# Macaca mulatta RNASE3 Eosinophil cationic protein

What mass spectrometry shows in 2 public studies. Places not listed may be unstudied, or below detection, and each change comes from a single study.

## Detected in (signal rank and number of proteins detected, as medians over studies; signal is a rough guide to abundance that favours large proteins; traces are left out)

  duodenum [rank 440 of 5900 (1 study)]
  cecum [rank 500 of 6500 (1 study)]
  ileocecum [rank 610 of 5300 (1 study)]
  spleen [rank 940 of 6400 (1 study)]
  cerebrospinal fluid [rank 380 of 750 (1 study)]
  stomach [rank 1200 of 6600 (1 study)]
  lung [rank 1500 of 6200 (1 study)]
  kidney [rank 1700 of 5900 (1 study)]
  thymus [rank 2300 of 6800 (1 study)]